**RPL26, Ribosomal protein L26, Felis catus**

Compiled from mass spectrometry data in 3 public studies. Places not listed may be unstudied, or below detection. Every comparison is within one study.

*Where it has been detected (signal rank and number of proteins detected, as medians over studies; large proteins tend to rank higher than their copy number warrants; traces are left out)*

oocytes: rank 760 of 3200 (1 study)
blood serum: rank 560 of 1600 (1 study)
connective tissue: rank 670 of 1800 (1 study)
skeletal muscle: rank 820 of 2100 (1 study)